# Gallus gallus Uncharacterized protein (RBP5)

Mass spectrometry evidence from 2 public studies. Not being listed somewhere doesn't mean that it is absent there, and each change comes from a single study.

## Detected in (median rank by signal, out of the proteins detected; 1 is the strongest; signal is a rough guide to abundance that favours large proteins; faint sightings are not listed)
- midbrain  rank 2600 of 5800 (1 study)
- chondrogenic micromass culture  rank 2700 of 5900 (1 study)

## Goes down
- chondrogenic micromass cultures from chicken embryonic limb bud chondroprogenitor cells; day 15 vs day 1 of chondrogenic culture: 2.4× (n=3)